## KAS (3-oxoacyl-[acyl-carrier-protein] synthase, mitochondrial), Arabidopsis thaliana

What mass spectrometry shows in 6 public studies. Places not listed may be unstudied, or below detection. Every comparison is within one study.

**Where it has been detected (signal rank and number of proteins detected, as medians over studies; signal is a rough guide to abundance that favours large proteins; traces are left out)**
* cell suspension culture: no. 2700 of 4800 (1 study)
* seed: no. 4000 of 7800 (1 study)
* whole plant: no. 4100 of 7700 (2 studies, 1500 to 6600)
* seedling: no. 3700 of 5800 (1 study)

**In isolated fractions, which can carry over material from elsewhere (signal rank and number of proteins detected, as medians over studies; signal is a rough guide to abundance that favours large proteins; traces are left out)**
* cell suspension culture, soluble fraction: no. 1500 of 6000 (1 study)

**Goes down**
* nitrogen starvation vs control with nitrogen, in atg7 knockout, in Arabidopsis thaliana plants: 6.5-fold (n=4)
* nitrogen starvation vs control with nitrogen, in atg8 nine-gene mutant, in Arabidopsis thaliana plants: 1.7-fold (n=4)